Title: Lipids of the pons in aged mice (positive-mode reversed-phase LC-MS) (1 to 327 of 654)

The pons, a hindbrain region crossed by large bundles of myelinated fibres, was dissected from saline-perfused 92-week-old male and female C57BL/6N mice. Its lipids were extracted with methyl tert-butyl ether and methanol and analysed by reversed-phase liquid chromatography–mass spectrometry in positive ion mode.

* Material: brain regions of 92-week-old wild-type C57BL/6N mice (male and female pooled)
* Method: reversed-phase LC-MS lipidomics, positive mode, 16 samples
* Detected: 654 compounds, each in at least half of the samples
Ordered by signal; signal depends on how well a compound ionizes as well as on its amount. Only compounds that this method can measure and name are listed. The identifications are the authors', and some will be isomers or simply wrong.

PC 16:0_18:1; PC 16:0_16:0; PC 16:0_18:0; PC 16:0_22:6; SM 18:1;O2/18:0; PC 18:0_22:6; PC 18:1_18:1; SM 42:2;O2; PC 16:0_16:1; PC 18:0_20:4; HexCer 18:1;O2/24:1; PC 18:1_22:6; PC 18:1_20:4; PC 16:0_18:2; PC 14:0_16:0; PE 38:6; PE P-36:1 or PE O-36:2; PE P-18:1_20:1 or PE O-18:2_20:1; PE O-37:1 or PE P-37:0; PE P-18:1_16:0 or PE O-18:2_16:0; Cholesterol.
PE 18:1_18:1; SM 18:2;O2/18:0; PE P-38:4 or PE O-38:5; PC P-32:0 or PC O-32:1; PC 18:0_20:1; PC O-34:1 or PC P-34:0; DG 18:0_20:4; PC 17:0_18:1; PC 18:1_20:1; PE P-18:1_22:4 or PE O-18:2_22:4; PC 16:0_20:3; HexCer 18:1;O2/22:0; GlcCer 18:1;O2/24:1; PE 36:4; PC O-32:0; HexCer 18:1;O2/18:0; PE O-18:1_22:4 or PE P-18:0_22:4; SM 20:1;O2/18:0; HexCer 18:1;O2/23:0; PC 18:0_22:4; SHexCer 18:1;O2/24:1.
SM 18:1;O2/16:0; PE O-37:2 or PE P-37:1; DG 18:0_18:1; PC 16:0_22:4; HexCer 18:2;O2/24:1; PE 18:0_22:4; SM 18:1;O2/22:0; PC 20:1_20:1; PC 18:1_18:2; PC 16:0_17:1; PS 18:1_18:1; DG 16:0_18:1; Cer 18:1;O2/18:0; HexCer 19:1;O2/24:1; PE P-36:4 or PE O-36:5; GlcCer 42:1;O2; PC 18:1_24:1; PC O-36:2 or PC P-36:1; HexCer 18:1;O2/20:0; LPC 18:1; PC 31:1.
PC 42:7; PE 18:1_20:1; PC 20:1_20:4; PC 15:0_16:0; HexCer 18:2;O2/22:0; SM 40:2;O2; SM 42:1;O2; PC 37:1; LPE 18:1; PC O-36:3 or PC P-36:2; PE 18:0_20:1; PC 24:0_18:1; PC O-38:1 or PC P-38:0; SM 15:0;O2/21:0; PC 18:0_18:0; HexCer d41:2; PC O-34:0; PC 22:0_18:1; SM 18:1;O2/23:0; HexCer 18:0;O2/24:1; PS 18:0_22:4.
Cer 18:1;O2/24:1; PE 44:12; PS 18:0_20:1; PC 22:6_22:6; PE P-18:1_22:1 or PE O-18:2_22:1; LPC 16:0; HexCer 18:1;O2/24:2; CAR 16:0; DG 18:1_18:1; PC 38:3; DG 16:0_20:4; SHexCer 18:1;O2/24:0; PC 18:1_20:3; PE O-38:6 or PE P-38:5; PI 36:4; PC 41:2; PC 37:2; PC O-36:1 or PC P-36:0; SM 42:0;O2; DG 18:1_20:4; PC O-38:3 or PC P-38:2.
PE O-34:1; PE 18:0_22:5; HexCer 18:0;O3/21:1;O; HexCer 18:1;O2/25:0; PI 40:6; PE P-18:1_20:3 or PE O-18:2_20:3; LPE 20:1; PE O-36:1; PE P-18:1_20:2 or PE O-18:2_20:2; PC 16:0_22:5; PE 18:1_20:3; PC 23:0_18:1; DG 18:0_22:6; PC 17:0_20:4; PC 21:0_18:1; PC 38:2; PC 20:4_22:6; SHexCer 18:1;O2/24:1;O; LPE 22:6; PC 36:1; PI 38:6.
PE 18:1_18:2; PI 34:0; DG 18:0_20:1; DG 18:2_20:4; DG 18:1_20:1; PS 22:4_22:6; SHexCer 18:1;O2/24:0;O; PS 22:6_22:6; PC O-36:4 or PC P-36:3; PC 20:2_20:4; LPE 18:0; SM 40:0;O2; HexCer 18:1;O2/26:5; PE 18:0_20:3; PC 16:0_24:4; PC 18:0_20:3; PC 17:1_18:1; Cer 20:1;O2/18:0; SM 43:2;O2; PE 16:1_18:1; HexCer 18:0;O2/22:0.
PE P-36:3 or PE O-36:4; Cer 18:2;O2/18:0; DG 16:0_18:0; PC 17:0_22:6; PE P-38:0 or PE O-38:1; LPE O-18:2; PE P-37:1 or PE O-37:2; CAR 18:1; Sphingosine; PC O-38:2 or PC P-38:1; PG 16:0_18:1; DG 18:0_20:3; PE P-18:1_22:5 or PE O-18:2_22:5; PC 34:0; PE O-39:5 or PE P-39:4; DG 18:0_22:4; SM 36:1;O2; HexCer 18:0;O2/24:0; CAR 18:0; PE P-40:1 or PE O-40:2; PS 40:2.
PC O-34:2 or PC P-34:1; PC 20:4_20:4; PC 24:1_20:4; PE O-38:5 or PE P-38:4; PS 38:2; PC 20:0_20:4; HexCer 18:1;O2/24:0; PE P-16:0_24:4 or PE O-16:1_24:4; SHexCer 18:1;O2/23:0; PE 42:7; SM 40:0;O3; PC 36:4; PE O-40:10 or PE P-40:9; DG 18:0_18:0; TG 16:0_17:1_18:1; PC 18:0_24:4; SHexCer 18:1;O2/22:0; PC 16:0_24:0; HexCer 18:1;O2/26:1; SM 38:0;O2; DG 34:1.
SM 38:0;O3; SM 34:0;O2; PC 39:2; PC O-38:6; LPC 18:0; TG 16:0_16:0_18:1; PC 16:0_22:0; PC O-32:1 or PC P-32:0; PE 18:1_22:1; PE O-42:11; Cer 18:1;O2/23:0; LPE O-18:1 or LPE P-18:0; PC 18:2_20:4; DG 18:0_18:2; SHexCer 18:1;O2/24:2; TG 16:0_18:0_18:1; LPE 20:4; PE P-39:2 or PE O-39:3; PC 43:2; PE O-22:4 or PE P-22:3; PC 22:0_18:2.
PC 44:2; PC 37:0; PC 18:0_22:5; PE O-40:4; SHexCer 18:1;O2/25:1; TG 50:0; PE 21:1; HexCer 18:2;O2/23:0; PE P-16:0_16:1; PS 38:5; PE P-36:2 or PE O-36:3; PC 16:0_17:0; BMP 22:6_22:6; PC O-38:5; PE O-42:9 or PE P-42:8; PC 22:0_20:4; DG 24:0_18:1; HexCer d42:3; DG 16:0_16:0; PS 40:1; PE O-33:1 or PE P-33:0.
DG 16:0_22:4; PC 42:6; PI 36:1; PE 19:0_18:1; PC 16:1_22:6; DG 18:1_24:1; PE 16:0_20:3; PC 33:1; PE P-18:1_24:1 or PE O-18:2_24:1; DG 16:0_18:2; PC 24:0_20:4; PE O-40:6 or PE O-40:7; PE P-20:0_20:4 or PE O-20:1_20:4; PC 16:1_20:4; SHexCer 18:1;O2/22:1; PE O-40:9; DG 20:1_20:4; DG 22:0_18:1; PC O-39:7 or PC P-39:6; LPE 16:0; PE P-38:5 or PE O-38:6.
DG 16:0_20:3; CAR 14:0; DG 18:1_22:1; PC 22:1_20:4; LPC 22:6; PE 17:0_18:1; PE 16:1_20:4; PC 18:0_24:6; HexCer 16:2;O2/24:0; PS 38:3; PE 42:10; PC 35:0; SM 44:2;O2; TG 16:0_18:1_22:6; PI 38:4; PC O-36:0; PS 44:12; Cer 41:1;O2; Cer 42:1;O2; PC 38:5; PC 40:7.
HexCer d43:3; HexCer 37:0;O3; PE 17:0_20:4; PC O-30:0; TG 14:0_16:0_18:0; PE 16:0_22:5; PC 41:5; CAR 20:4; PC 40:3; PE 44:11; PE P-39:1 or PE O-39:2; PC 43:1; LPC 20:4; PG 16:0_16:0; PC 36:5; PE O-18:2_20:4 or PE P-18:1_20:4; PG 18:2_18:2; PS 42:2; HexCer 18:1;O2/16:0; TG 16:0_18:1_18:1; PE 40:6.
HexCer 18:1;O2/22:1; PS 42:1; LPC 24:0; PC 58:6; PC 38:1; PE P-40:3 or PE O-40:4; HexCer 18:2;O2/20:0; PC 42:5; PC 36:2; PC 22:1_18:2; PC O-40:7 or PC P-40:6; Hex2Cer 18:1;O2/18:0; DG 18:1_18:2; HexCer 18:0;O2/23:0; TG 16:0_16:0_22:6; TG 56:7; SM 42:0;O3; TG 16:0_18:0_22:6; HexCer 18:0;O2/18:0; PC O-38:5 or PC P-38:4; PC 35:2.
SM 42:1;O3; SM 36:2;O3; LPC 15:0; LPE O-16:1 or LPE P-16:0; PC 14:0_14:0; PC 41:6; HexCer 18:2;O2/18:0; HexCer 18:0;O2/24:2; PE O-42:10; PS 41:1; HexCer 18:0;O2/22:1; PE O-39:1 or PE P-39:0.

Alongside the dominant phosphatidylcholines, sphingomyelin SM 18:1;O2/18:0 and the hexosylceramide HexCer 18:1;O2/24:1 rank high; very-long-chain galactosylceramides are characteristic myelin lipids. Intensities reflect ionization efficiency as well as amount, so classes cannot be compared directly.